5575790 Sodium/potassium-transporting ATPase subunit alpha, Aedes aegypti [A0A6I8TEC3]

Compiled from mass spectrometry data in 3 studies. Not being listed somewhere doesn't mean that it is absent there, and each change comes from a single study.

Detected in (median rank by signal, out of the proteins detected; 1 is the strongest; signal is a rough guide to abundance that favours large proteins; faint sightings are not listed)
- testis (Aedes aegypti with Wolbachia pipientis) [#19 of 2400 (1 study)]
- adult female [#38 of 450 (1 study)]
- larva [#66 of 860 (1 study)]
- embryo (Aedes aegypti with Wolbachia pipientis) [#270 of 1000 (1 study)]
- Aag-2 cells (Aedes aegypti with Chikungunya virus) [#310 of 1300 (1 study)]
- Aag-2 cells [#340 of 1400 (1 study)]

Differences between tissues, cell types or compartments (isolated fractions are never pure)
- early embryo vs testis [Aedes aegypti]: 3.9x lower (n=3)